Title: Small molecules in human serum from adults without inflammatory bowel disease (reversed-phase, negative ion mode)

Serum was collected from adults who underwent colonoscopy for cancer screening or other reasons and had no inflammatory bowel disease; they served as the comparison group in a study of Crohn disease and ulcerative colitis. Blood was allowed to clot without additives, and the serum was deproteinized with methanol. The extract was analysed by reversed-phase liquid chromatography–mass spectrometry in negative ion mode, which favours acidic species such as fatty acids, organic acids, sulfated steroids and bile acids.

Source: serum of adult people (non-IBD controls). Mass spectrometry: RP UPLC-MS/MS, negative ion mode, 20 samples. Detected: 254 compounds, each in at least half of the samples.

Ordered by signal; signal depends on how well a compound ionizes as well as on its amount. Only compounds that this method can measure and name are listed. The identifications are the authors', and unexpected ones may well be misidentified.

Oleic acid or Vaccenic acid; Palmitic acid; Linoleic acid; Stearic acid; Palmitoleic acid; Arachidonic acid; FA 18:3; Myristic acid; Uric acid; DHA; Lactic acid; Citric acid; FA 20:3; MG 18:2; FA 17:0; FA 22:5; FA 20:1; MG 18:1.
FA 20:2; FA 17:1; 1,5-Anhydroglucitol; FA 22:4; 2-Hydroxypalmitic acid; FA 14:1; MG 16:0; Pentadecanoic acid; FA 12:0; Phosphate; 15-Methylpalmitic acid; Sulfate; 4-Methyl-2-oxopentanoic acid; Palmitamide; EPA; Phenol sulfate; FA 19:1; Pyroglutamic acid.
3-Methyl-2-oxopentanoic acid; DHEA sulfate; MG 20:4; p-Cresol sulfate; 2-Hydroxystearic acid; LPI 20:4; FA 20:0; LPI 18:0; 13-Methylmyristic acid; CMPF; MG 16:1; Xanthine; Androsterone sulfate; Oxalic acid; FA 12:1; FA 10:0; Proline; Uridine.
Mead acid; Malic acid; Indoxyl sulfate; 3-Methyl-2-oxobutanoic acid; Pregnenediol disulfate; LPI 18:2; Bilirubin; Pseudouridine; Aconitic acid; Inosine; Nonadecanoic acid; Hypoxanthine; 3-(4-Hydroxyphenyl)lactic acid; MG 20:3; FA 22:1; Indolelactic acid; FA 11:1; Stearidonic acid.
LPA 18:2; LPE P-18:0; 7alpha-Hydroxy-3-oxo-4-cholestenoic acid; Chenodeoxycholic acid; 2-Hydroxyisovaleric acid; Epiandrosterone sulfate; Glycochenodeoxycholic acid; Deoxycholic acid; Glycocholenic acid sulfate; 17-Methylstearic acid; 5alpha-Androstane-3beta,17beta-diol disulfate; LPI 16:0; 3-Hydroxytetradecanoic acid; Theophylline; 3-Hydroxydodecanoic acid; 3-Hydroxydecanoic acid; Thymol sulfate; Pregnane steroid monosulfate.
MG 14:0; FA 8:0; LPA 16:0; Methyl 4-hydroxybenzoate sulfate: detected in 19 of 20; Hippuric acid; Glycerol; Aspartic acid; 13-HODE or 9-HODE; FA 22:2; 16-Hydroxypalmitic acid; N-Acetylglycine; MG 22:6; LPI 18:1; Glycolithocholic acid sulfate; Octadecanedioic acid; MG 18:3; Cortisol; FA 23:1.
Benzoic acid; Taurocholenate sulfate; FA 22:3: detected in 19 of 20; 3-Methylhistidine; Hexadecanedioic acid; Pantothenic acid; 12-HETE; 9-Hydroxystearic acid: detected in 19 of 20; 4-Pyridoxic acid; O-Sulfotyrosine; 16alpha-Hydroxy-DHEA 3-sulfate; 2-Aminobutyric acid; Palmitoyl ethanolamide; 3-Hydroxyoctanoic acid; Guanosine: detected in 19 of 20; Glycodeoxycholic acid: detected in 18 of 20; Tetradecanedioic acid; 4-Vinylphenol sulfate.
Indoleacetic acid; 2-Hydroxydecanoic acid; Isovaleric acid; Phenyllactic acid; N-Formylmethionine; MG 20:2; Eicosanedioic acid; LPE 18:0; 4-Allylphenol sulfate; Paraxanthine: detected in 19 of 20; 1-Methyluric acid; 3-Hydroxyisovaleric acid; 3-Methylxanthine: detected in 19 of 20; 1,7-Dimethyluric acid: detected in 19 of 20; 21-Hydroxypregnenolone disulfate; FA 6:0; Dodecanedioic acid; 5-Bromotryptophan.
5alpha-Pregnane-3beta,20alpha-diol disulfate; Pregnenolone sulfate; Saccharin: detected in 18 of 20; N-Acetyltaurine; 3-Hydroxyhexanoic acid; Biliverdin; Glycerophosphoinositol; Catechol sulfate; Thyroxine; Glycocholic acid; N6-Acetyllysine; 2-Hydroxyisocaproic acid; N-Palmitoylglycine; Azelaic acid; 2-Oxobutyric acid; 2-Hydroxy-3-methylvaleric acid; 2-Methylcitric acid or Homocitric acid; N-Acetylmethionine.
Taurochenodeoxycholic acid: detected in 18 of 20; Propyl 4-hydroxybenzoate sulfate: detected in 13 of 20; 1-Methylxanthine: detected in 17 of 20; Taurolithocholic acid 3-sulfate: detected in 17 of 20; Glycoursodeoxycholic acid: detected in 19 of 20; Linoleoyl ethanolamide; Cortisone: detected in 18 of 20; 5-Methyluridine; C-Glycosyltryptophan; 5alpha-Androstane-3alpha,17beta-diol monosulfate: detected in 19 of 20; gamma-CEHC; 3-Hydroxysebacic acid: detected in 19 of 20; 7-Methyluric acid: detected in 18 of 20; N-Acetyl-beta-alanine; 4-Hydroxyhippuric acid; 2-Hydroxyoctanoic acid; LPA 18:1: detected in 11 of 20; 1-Methylhistidine.
Glycodeoxycholic acid sulfate: detected in 18 of 20; 6-Hydroxyindole sulfate; Glycochenodeoxycholic acid sulfate; Salicyluric acid: detected in 14 of 20; Homocitrulline: detected in 19 of 20; Sebacic acid; Etiocholanolone glucuronide; S-Methylcysteine; 5alpha-Androstane-3beta,17alpha-diol disulfate: detected in 19 of 20; Vanillylmandelic acid; 4-Methylcatechol sulfate: detected in 17 of 20; N-Oleoyltaurine: detected in 16 of 20; 12,13-DiHOME; N-Acetylvaline; 1,3-Dimethyluric acid: detected in 19 of 20; N-Acetylglutamine; 4-Acetamidobutanoic acid; S-Sulfocysteine.
N-Acetyltryptophan; N-Acetylphenylalanine; Glycochenodeoxycholic acid glucuronide; I-Urobilinogen: detected in 15 of 20; 9,10-DiHOME; Taurodeoxycholic acid: detected in 16 of 20; gamma-Glutamylmethionine; Pregnanediol-3-glucuronide; Suberic acid: detected in 19 of 20; 6-Oxopiperidine-2-carboxylic acid; 2-Aminoadipic acid; gamma-Glutamyltyrosine; 5alpha-Androstane-3alpha,17beta-diol disulfate: detected in 18 of 20; 5alpha-Androstane-3beta,17beta-diol monosulfate: detected in 17 of 20; Ursodeoxycholic acid: detected in 11 of 20; 4-Ethylphenyl sulfate: detected in 19 of 20; 1,3,7-Trimethyluric acid: detected in 14 of 20; N-Acetylleucine.
3-Hydroxypyridine sulfate: detected in 13 of 20; Eugenol sulfate: detected in 15 of 20; N-Acetylhistidine; 5alpha-Pregnane-3beta,20alpha-diol monosulfate: detected in 18 of 20; N-Acetylisoleucine; N-Linoleoylglycine: detected in 12 of 20; N6-Carbamoylthreonyladenosine; 4-Hydroxyphenylpyruvic acid; gamma-Glutamylisoleucine; Pipecolic acid; O-Methylcatechol sulfate: detected in 15 of 20; Methyl glucopyranoside: detected in 16 of 20; Acisoga; Sucrose: detected in 18 of 20; Phosphoethanolamine; Cytidine; 5alpha-Pregnane-3beta,20beta-diol monosulfate: detected in 18 of 20; gamma-Glutamyltryptophan: detected in 19 of 20.
Taurocholic acid: detected in 13 of 20; N-Acetyltyrosine; N-Acetylcitrulline: detected in 14 of 20; 5-Hydroxyhexanoic acid: detected in 17 of 20; Dopamine sulfate; Dihydrothymine; 2'-Deoxyuridine; N6-Succinyladenosine; 3beta-Hydroxy-5-cholenoic acid: detected in 15 of 20; Uracil: detected in 19 of 20; N-Formylphenylalanine: detected in 17 of 20; 5alpha-Pregnane-3,20beta-diol disulfate: detected in 13 of 20; Ethyl glucuronide: detected in 13 of 20; 3-Methylcatechol sulfate: detected in 10 of 20; Butyrylglycine: detected in 15 of 20; Cinnamoylglycine: detected in 10 of 20; Xanthosine: detected in 12 of 20; Isobutyrylglycine: detected in 16 of 20.
Glycohyocholic acid: detected in 10 of 20; S-Adenosylhomocysteine: detected in 10 of 20.

Long-chain free fatty acids lead the list, with oleic or vaccenic, palmitic, linoleic and stearic acids at the top; uric acid, lactic acid and citric acid are the most abundant non-fatty-acid species. Sulfated steroids such as DHEA sulfate and androsterone sulfate, and gut-microbial conjugates such as p-cresol sulfate and indoxyl sulfate, are also detected. Diet- and drug-derived compounds such as caffeine metabolites and saccharin appear lower down, so the list partly reflects what these individuals ate and took.